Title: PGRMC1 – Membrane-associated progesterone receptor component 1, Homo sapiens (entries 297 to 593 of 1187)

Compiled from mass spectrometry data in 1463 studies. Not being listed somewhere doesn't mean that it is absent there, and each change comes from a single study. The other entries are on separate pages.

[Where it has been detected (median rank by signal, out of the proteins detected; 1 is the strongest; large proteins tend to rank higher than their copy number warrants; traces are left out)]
  U251 cells [rank 780 of 5400 (3 studies, 500 to 860)]
  NCI-H1975 cells [rank 940 of 7900 (1 study)]
  intrahepatic cholangiocarcinoma cell lines [rank 540 of 2700 (1 study)]
  SGBS preadipocytes [rank 540 of 2600 (1 study)]
  H1975 cells [rank 580 of 3000 (1 study)]
  A-498 cells [rank 780 of 5300 (2 studies, 620 to 930)]
  Expi293F cells [rank 620 of 3400 (1 study)]
  Ishikawa cells [rank 780 of 5400 (2 studies, 520 to 1000)]
  adipocytes [rank 650 of 3700 (2 studies, 130 to 1200)]
  RKO cells [rank 800 of 5600 (8 studies, middle half 680 to 2000)]
  intracellular in epithelial cells (Pseudomonas aeruginosa with Homo sapiens) [rank 700 of 4200 (1 study)]
  CD8+ CAR-T cells [rank 860 of 6400 (1 study)]
  HCC1937 cells [rank 680 of 4100 (1 study)]
  LS180 cells [rank 1100 of 11000 (1 study)]
  KM12 cells [rank 880 of 6700 (1 study)]
  DAOY cells [rank 830 of 5900 (2 studies, 410 to 1300)]
  A2780 cells [rank 840 of 6100 (4 studies, 260 to 2300)]
  iPSC-derived cortical neurons [rank 800 of 5500 (2 studies, 120 to 1500)]
  brain organoids (Homo sapiens with Oropouche virus) [rank 780 of 5200 (1 study)]
  muscle-tendon tissue [rank 590 of 3000 (1 study)]
  stem cell-derived cardiomyocyte aggregates [rank 680 of 4000 (1 study)]
  craniopharyngioma [rank 650 of 3600 (1 study)]
  DU145 cells [rank 860 of 6200 (2 studies, 420 to 1300)]
  SK-MEL-2 cells [rank 880 of 6600 (1 study)]
  MAST109 cells [rank 1000 of 8700 (1 study)]
  HPAF-II cells [rank 570 of 2700 (3 studies, 260 to 760)]
  kidney tubulointerstitium [rank 900 of 6800 (1 study)]
  lung tumor [rank 750 of 4700 (5 studies, 460 to 1300)]
  enteroids [rank 870 of 6300 (1 study)]
  Huh-7 Lunet cells [rank 570 of 2700 (1 study)]
  DKFZ-BT40 cells [rank 830 of 5600 (1 study)]
  astrocytes (Homo sapiens with Severe acute respiratory syndrome coronavirus 2) [rank 830 of 5600 (1 study)]
  iPSC-derived astrocytes [rank 920 of 6800 (4 studies, 440 to 1500)]
  Huh1 cells [rank 850 of 5900 (2 studies, 690 to 1000)]
  small intestine epithelium [rank 330 of 890 (1 study)]
  patient-derived glioblastoma cells [rank 720 of 4100 (1 study)]
  SU.86.86 cells [rank 1000 of 7900 (1 study)]
  dental pulp [rank 330 of 870 (1 study)]
  ileum [rank 670 of 3500 (1 study)]
  metastatic pancreatic ductal adenocarcinoma tumor [rank 940 of 7000 (1 study)]
  alveolar type 2 epithelial cells [rank 570 of 2600 (1 study)]
  myoblasts (Homo sapiens with Zika virus) [rank 650 of 3300 (1 study)]
  fibroblastic foci [rank 500 of 2000 (2 studies, 470 to 540)]
  chorionic villi [rank 440 of 1500 (1 study)]
  SK-OV-3 cells [rank 710 of 3900 (5 studies, 290 to 1300)]
  carotid atherosclerotic plaque [rank 620 of 3000 (2 studies, 550 to 700)]
  myotubes [rank 570 of 2500 (3 studies, 490 to 980)]
  gastric cancer cell lines [rank 980 of 7500 (1 study)]
  OECM-1 cells [rank 930 of 6700 (1 study)]
  vertebra [rank 860 of 5700 (1 study)]
  coronary artery smooth muscle cells [rank 690 of 3600 (2 studies, 580 to 790)]
  293T cells (Homo sapiens with Severe acute respiratory syndrome coronavirus 2) [rank 1000 of 7600 (1 study)]
  MCF10A cells [rank 860 of 5600 (9 studies, middle half 730 to 1200)]
  HMy2.C1R cells [rank 1000 of 7700 (1 study)]
  iPSC-derived myoblasts [rank 870 of 5700 (1 study)]
  Ewing sarcoma xenograft tumors (Homo sapiens with Mus musculus) [rank 860 of 5600 (1 study)]
  kidney cortex [rank 790 of 4600 (2 studies, 630 to 950)]
  astrocytes [rank 730 of 4000 (3 studies, 630 to 1200)]
  BxPC-3 cells [rank 670 of 3300 (3 studies, 660 to 730)]
  NCI-H2030 cells [rank 870 of 5600 (2 studies, 620 to 1100)]
  leukemic stem/progenitor cells [rank 1000 of 7800 (1 study)]
  EA.hy926 cells [rank 1000 of 7900 (2 studies, 440 to 1600)]
  HCC38 cells [rank 360 of 960 (1 study)]
  dorsolateral prefrontal cortex [rank 620 of 2800 (1 study)]
  JSQ-3 cells [rank 670 of 3300 (1 study)]
  GAMG cells [rank 980 of 7000 (2 studies, 690 to 1300)]
  colon cancer cells [rank 920 of 6100 (1 study)]
  SW1463 cells [rank 1100 of 8600 (1 study)]
  temporal lobe [rank 720 of 3800 (1 study)]
  prostate cancer organoids [rank 990 of 7100 (1 study)]
  HMC3 cells [rank 1100 of 8100 (2 studies, 270 to 1900)]
  PSN1 cells [rank 1100 of 8900 (1 study)]
  TT cells [rank 1100 of 8100 (1 study)]
  exocrine pancreas [rank 910 of 5800 (2 studies, 480 to 1300)]
  NUGC-4 cells [rank 580 of 2300 (1 study)]
  Caco-2 cells [rank 840 of 4900 (6 studies, 300 to 4200)]
  frontal lobe [rank 660 of 3000 (1 study)]
  iPSC-derived neurons [rank 1000 of 6800 (6 studies, 370 to 1400)]
  amniotic fluid cells [rank 630 of 2700 (1 study)]
  SW480 cells [rank 980 of 6500 (9 studies, middle half 650 to 1800)]
  PNT1A cells [rank 890 of 5300 (1 study)]
  SW1990 cells [rank 1000 of 7000 (1 study)]
  premotor cortex [rank 740 of 3700 (1 study)]
  AMO-1 cells [rank 770 of 3900 (2 studies, 710 to 820)]
  epiretinal membrane [rank 420 of 1200 (1 study)]
  low-grade serous ovarian carcinoma cell lines [rank 910 of 5500 (1 study)]
  prefrontal cortex [rank 880 of 5000 (2 studies, 320 to 1400)]
  SaOS-2 cells [rank 910 of 5400 (2 studies, 870 to 950)]
  GP2d cells [rank 980 of 6200 (1 study)]
  N/TERT-1 keratinocytes [rank 1000 of 6900 (1 study)]
  UMRC-2 cells [rank 610 of 2400 (1 study)]
  olfactory bulb [rank 690 of 3000 (2 studies, 610 to 760)]
  middle temporal gyrus [rank 710 of 3200 (1 study)]
  pelvis [rank 920 of 5400 (1 study)]
  MD55A3 cells [rank 1100 of 7700 (1 study)]
  pancreatic stellate cells [rank 820 of 4200 (1 study)]
  SK-N-SH cells (Homo sapiens with Japanese encephalitis virus) [rank 710 of 3200 (1 study)]
  iPSC-derived cardiomyocytes [rank 860 of 4600 (8 studies, middle half 590 to 1200)]
  colon [rank 830 of 4300 (9 studies, middle half 630 to 1000)]
  HT-29 cells [rank 1100 of 7100 (6 studies, 440 to 3300)]
  Huh7 cells (Homo sapiens with Zika virus) [rank 540 of 1800 (1 study)]
  breast cell lines [rank 620 of 2300 (1 study)]
  endometrial stromal cells [rank 460 of 1300 (1 study)]
  microglia [rank 1100 of 7200 (1 study)]
  astrocytes (Homo sapiens with Human immunodeficiency virus 1 with Severe acute respiratory syndrome coronavirus 2) [rank 960 of 5600 (1 study)]
  mature scar [rank 480 of 1400 (1 study)]
  brainstem [rank 820 of 4000 (1 study)]
  foreskin fibroblasts [rank 710 of 3000 (3 studies, 310 to 2200)]
  LP-1 cells [rank 1200 of 8100 (1 study)]
  differentiated neurons [rank 740 of 3200 (1 study)]
  lung fibroblasts on scaffold [rank 260 of 390 (1 study)]
  HEL cells [rank 970 of 5500 (1 study)]
  MEG-01 cells [rank 1100 of 7300 (2 studies, 850 to 1400)]
  T24 cells [rank 990 of 5700 (3 studies, 690 to 2500)]
  SK-N-SH cells [rank 750 of 3300 (1 study)]
  pericytes [rank 1100 of 6500 (1 study)]
  skin [rank 770 of 3400 (9 studies, middle half 720 to 990)]
  brain microvascular endothelial cells [rank 920 of 4900 (5 studies, 650 to 1300)]
  HT-1080 cells [rank 1100 of 6600 (4 studies, 540 to 1800)]
  colorectal tumor [rank 840 of 4000 (5 studies, 540 to 1200)]
  Caco-2 cells (Homo sapiens with Severe acute respiratory syndrome coronavirus 2) [rank 950 of 5100 (4 studies, 640 to 2000)]
  skin dermal-epidermal junction [rank 410 of 920 (1 study)]
  MKN cells [rank 630 of 2200 (1 study)]
  Patu-T cells [rank 700 of 2800 (1 study)]
  SK-HEP-1 cells [rank 810 of 3600 (1 study)]
  air-liquid interface bronchial epithelial cultures (Homo sapiens with Rhinovirus C) [rank 590 of 1900 (1 study)]
  cultured adipocytes [rank 1100 of 6000 (1 study)]
  NCM460 cells [rank 500 of 1300 (1 study)]
  COR-L24 cells [rank 1300 of 8500 (1 study)]
  BJ-5ta cells [rank 1100 of 6400 (1 study)]
  LGG275 astrocytoma cells [rank 990 of 5300 (1 study)]
  LNCaP cells [rank 960 of 5000 (8 studies, middle half 690 to 1400)]
  blood [rank 800 of 3400 (1 study)]
  SK-N-SH cells (Homo sapiens with West Nile virus) [rank 780 of 3200 (1 study)]
  midbrain organoids [rank 900 of 4400 (2 studies, 360 to 1500)]
  esophageal epithelium [rank 680 of 2500 (1 study)]
  umbilical vein endothelial cells [rank 880 of 4100 (6 studies, 540 to 1300)]
  cerebellum [rank 840 of 3700 (5 studies, 590 to 1500)]
  BT-474 cells [rank 1100 of 6100 (3 studies, 590 to 2300)]
  H4 neuroglioma cells [rank 810 of 3500 (1 study)]
  SKOV3-IP1 cells [rank 1100 of 6300 (1 study)]
  terminal ileum [rank 540 of 1500 (1 study)]
  LS1034 cells [rank 1200 of 7900 (1 study)]
  carotid artery [rank 650 of 2200 (1 study)]
  SUIT-2.028 cells [rank 580 of 1700 (1 study)]
  H1688 cells [rank 650 of 2200 (1 study)]
  sensorimotor cortex [rank 800 of 3200 (1 study)]
  pancreatic islets [rank 960 of 4700 (3 studies, 290 to 1100)]
  BLM cells [rank 1200 of 7700 (1 study)]
  ovarian carcinoma [rank 940 of 4400 (1 study)]
  HUVEC-CS cells [rank 1100 of 5900 (1 study)]
  92-1 cells [rank 770 of 2900 (1 study)]
  K562 cells [rank 1100 of 5900 (21 studies, middle half 630 to 1800)]
  amygdala [rank 590 of 1700 (1 study)]
  SEM cells [rank 1300 of 8100 (1 study)]
  breast lobules [rank 430 of 900 (1 study)]
  PLB-985 cells [rank 1100 of 5900 (1 study)]
  HFE145 cells [rank 710 of 2400 (1 study)]
  monocyte-derived macrophages [rank 1000 of 5000 (8 studies, middle half 950 to 1500)]
  trophectoderm stem cells [rank 800 of 3000 (1 study)]
  left ventricle [rank 1100 of 6200 (3 studies, 1100 to 2200)]
  SH-SY5Y cells [rank 1200 of 7100 (15 studies, middle half 910 to 1700)]
  skull bone marrow [rank 960 of 4300 (1 study)]
  HCT116 cells [rank 1000 of 5100 (34 studies, middle half 800 to 1500)]
  cardiac fibroblasts [rank 920 of 3900 (1 study)]
  LM3 cells [rank 1100 of 5300 (1 study)]
  KG-1a cells [rank 1100 of 6000 (1 study)]
  Huh7 cells (Homo sapiens with Severe acute respiratory syndrome coronavirus 2) [rank 1100 of 5900 (2 studies, 890 to 1400)]
  T-ALL cells [rank 1300 of 7500 (1 study)]
  2102Ep cells [rank 840 of 3200 (1 study)]
  ileal surface epithelium [rank 480 of 1100 (1 study)]
  BT-549 cells [rank 1200 of 7000 (3 studies, 970 to 1900)]
  H4 cells [rank 1100 of 5100 (1 study)]
  endometrial organoids [rank 490 of 1100 (1 study)]
  thoracic aorta [rank 1200 of 6800 (1 study)]
  tubulointerstitium [rank 540 of 1300 (1 study)]
  motor cortex [rank 830 of 3000 (1 study)]
  OVCAR-8 cells [rank 1200 of 6000 (3 studies, 250 to 1800)]
  cytotrophoblast progenitor cells [rank 820 of 2900 (1 study)]
  Ewing sarcoma cells [rank 1300 of 7300 (1 study)]
  AC16 cells (Homo sapiens with Severe acute respiratory syndrome coronavirus 2) [rank 1000 of 4400 (1 study)]
  skin organoid epidermis [rank 1300 of 7100 (1 study)]
  gingival epithelial cells [rank 520 of 1100 (1 study)]
  trophoblast stem cells [rank 1100 of 5200 (2 studies, 600 to 1600)]
  iPSC-derived microglia [rank 1100 of 4800 (4 studies, 670 to 3400)]
  spleen [rank 880 of 3200 (1 study)]
  sperm [rank 1100 of 4500 (6 studies, 540 to 1500)]
  OMM2.5 cells [rank 910 of 3400 (1 study)]
  A549 cells (Homo sapiens with Human adenovirus C serotype 5) [rank 1200 of 5600 (1 study)]
  cardiac organoids [rank 1100 of 5200 (2 studies, 1000 to 1300)]
  Caki-2 cells [rank 910 of 3300 (1 study)]
  HepaRG cells [rank 750 of 2200 (3 studies, 540 to 770)]
  AsPC-1 cells [rank 1000 of 4000 (3 studies, 860 to 2200)]
  143B cells [rank 1100 of 4500 (1 study)]
  breast [rank 760 of 2300 (6 studies, 160 to 1200)]
  tonsil [rank 1100 of 5000 (1 study)]
  podocytes [rank 790 of 2400 (1 study)]
  testis [rank 1000 of 3900 (2 studies, 390 to 1600)]
  A1847 cells [rank 1100 of 4400 (1 study)]
  T2 cells [rank 1100 of 4700 (1 study)]
  A549-hACE2 cells [rank 1300 of 6700 (1 study)]
  pancreas [rank 970 of 3600 (6 studies, 290 to 2000)]
  HUVEC [rank 1300 of 6000 (7 studies, 390 to 2300)]
  paraganglioma [rank 960 of 3500 (1 study)]
  WPMY-1 cells [rank 900 of 3100 (1 study)]
  prostate tumor xenograft [rank 630 of 1500 (1 study)]
  ventricular zone [rank 830 of 2600 (1 study)]
  SK-MEL-28 cells [rank 1400 of 7000 (2 studies, 810 to 1900)]
  seminal plasma [rank 460 of 780 (1 study)]
  DLD-1 cells [rank 1100 of 4200 (8 studies, middle half 890 to 1400)]
  macrophages [rank 990 of 3600 (2 studies, 440 to 1500)]
  stem cell-derived cerebral organoids [rank 1200 of 5600 (1 study)]
  colon mucosa [rank 1000 of 3700 (4 studies, 570 to 1200)]
  aortic endothelial cells [rank 1300 of 6100 (2 studies, 770 to 1800)]
  lung [rank 940 of 3200 (8 studies, middle half 760 to 1400)]
  choroid plexus organoids [rank 1300 of 6300 (1 study)]
  KMS-34 cells [rank 1100 of 4700 (1 study)]
  A549-hACE2 cells (Homo sapiens with Severe acute respiratory syndrome coronavirus 2) [rank 1400 of 6700 (1 study)]
  VM-Cub-1 cells [rank 810 of 2400 (1 study)]
  SK-N-SH cells (Homo sapiens with Severe acute respiratory syndrome coronavirus 2) [rank 1100 of 4600 (1 study)]
  Jurkat cells [rank 1300 of 6500 (15 studies, middle half 980 to 1700)]
  alveoli [rank 620 of 1400 (1 study)]
  HL-60 cells [rank 1100 of 4600 (6 studies, 680 to 3600)]
  placental villi [rank 950 of 3200 (1 study)]
  myoblasts [rank 870 of 2700 (2 studies, 700 to 1000)]
  mature monocyte-derived dendritic cells [rank 1000 of 3800 (1 study)]
  tumor [rank 1300 of 6200 (1 study)]
  metastatic tumor [rank 780 of 2100 (1 study)]
  LUHMES cells [rank 1200 of 4700 (2 studies, 710 to 1600)]
  RT-112 cells [rank 860 of 2600 (1 study)]
  MKL-1 cells (Homo sapiens with Merkel cell polyomavirus) [rank 1100 of 3900 (1 study)]
  gingiva [rank 650 of 1400 (1 study)]
  THP-1 cells [rank 1200 of 4800 (15 studies, middle half 930 to 1700)]
  U937 cells [rank 1300 of 5400 (6 studies, 1100 to 1700)]
  pancreatic ductal adenocarcinoma cells [rank 650 of 1400 (1 study)]
  pancreatic cancer cell lines [rank 1000 of 3500 (1 study)]
  ML-2 cells [rank 1300 of 5800 (1 study)]
  MDA-MB-231 cells [rank 1100 of 4300 (36 studies, middle half 940 to 1400)]
  sural nerve [rank 530 of 920 (1 study)]
  esophagus [rank 1200 of 4600 (4 studies, 530 to 1900)]
  mature monocyte-derived dendritic cells (Homo sapiens with human herpesvirus 1) [rank 1100 of 3800 (1 study)]
  blood platelets [rank 880 of 2600 (4 studies, 260 to 1600)]
  bronchial epithelial cells (Homo sapiens with Severe acute respiratory syndrome coronavirus 2) [rank 1300 of 5400 (1 study)]
  A673 cells [rank 1300 of 5900 (2 studies, 960 to 1700)]
  BT12 cells [rank 850 of 2400 (1 study)]
  right atrial appendage [rank 1100 of 3900 (1 study)]
  frontal cortex [rank 1000 of 3500 (6 studies, 380 to 2900)]
  vertebra bone marrow [rank 1300 of 5400 (1 study)]
  cholangiocytes [rank 1500 of 7500 (1 study)]
  LS174T cells [rank 1200 of 4700 (2 studies, 900 to 1500)]
  monocyte-derived mature dendritic cells [rank 1100 of 3900 (1 study)]
  bronchial epithelial cells (Homo sapiens with Severe acute respiratory syndrome-related coronavirus) [rank 1300 of 5400 (1 study)]
  KG-1 cells [rank 1400 of 6000 (1 study)]
  hCMEC/D3 cells [rank 1300 of 5500 (2 studies, 1100 to 1600)]
  cortical plate [rank 920 of 2600 (1 study)]
  HK-2 cells (Homo sapiens with Severe acute respiratory syndrome coronavirus 2) [rank 1200 of 4300 (1 study)]
  placental villi (Homo sapiens with Zika virus) [rank 1000 of 3200 (1 study)]
  D283 Med cells [rank 1800 of 9600 (1 study)]
  proximal colon [rank 720 of 1600 (1 study)]
  RS4;11 cells [rank 1400 of 5800 (1 study)]
  monocyte-derived mature dendritic cells (Homo sapiens with Human alphaherpesvirus 2) [rank 1100 of 3900 (1 study)]
  semen [rank 780 of 1800 (1 study)]
  QBI-293 cells [rank 1500 of 7000 (1 study)]
  MCF7-TR cells [rank 660 of 1300 (1 study)]
  cancer cell lines [rank 1500 of 6900 (2 studies, 1000 to 2100)]
  seminal vesicle [rank 790 of 1800 (1 study)]
  cultured breast cell line [rank 1500 of 6900 (1 study)]
  MOLM-13 cells [rank 1400 of 5800 (3 studies, 760 to 1900)]
  monocyte-derived mature dendritic cells (Homo sapiens with Human alphaherpesvirus 1) [rank 1200 of 3900 (1 study)]
  T47D cells [rank 1300 of 4700 (6 studies, 600 to 1700)]
  lung microvascular endothelial cells [rank 1300 of 4600 (1 study)]
  occipital cortex [rank 1200 of 3800 (1 study)]
  glomerulus [rank 800 of 1800 (5 studies, 590 to 1500)]
  liver sinusoidal endothelial cells [rank 1600 of 6800 (1 study)]
  pancreatic tumor stroma [rank 830 of 1900 (1 study)]
  MO3.13 cells [rank 940 of 2400 (2 studies, 760 to 1100)]
  mammary xenograft tumor (Homo sapiens with Mus musculus) [rank 1700 of 8100 (1 study)]
  HBLAK cells [rank 940 of 2400 (1 study)]
  SW620 cells [rank 1400 of 5000 (6 studies, 650 to 2200)]
  stratum corneum [rank 1100 of 3500 (1 study)]
  SKM-1 cells [rank 1500 of 6000 (1 study)]
  KM12C cells [rank 1600 of 6800 (1 study)]
  N/TERT keratinocytes [rank 1300 of 4700 (1 study)]
  mature monocyte-derived dendritic cells (Homo sapiens with human herpesvirus 2) [rank 1200 of 3800 (1 study)]
  dental pulp stem cells [rank 1300 of 4400 (1 study)]
  acute myeloid leukemia cells [rank 1300 of 4300 (1 study)]
  cultured cancer cells [rank 1800 of 8300 (1 study)]
  pelvis bone marrow [rank 1400 of 5500 (1 study)]
  H1944 cells [rank 1000 of 2700 (1 study)]
  WaGa cells (Homo sapiens with Merkel cell polyomavirus) [rank 1300 of 4200 (1 study)]
  HEL92.1.7 cells [rank 1500 of 5800 (1 study)]
  H226 cells [rank 1100 of 3100 (1 study)]
  neural retina [rank 560 of 810 (1 study)]
  ARPE-19 cells [rank 1600 of 6600 (2 studies, 530 to 2700)]
  distal colon [rank 780 of 1600 (1 study)]
  kidney tubular epithelial cells [rank 1900 of 9200 (1 study)]
  HaCaT cells [rank 1100 of 3200 (8 studies, middle half 560 to 1300)]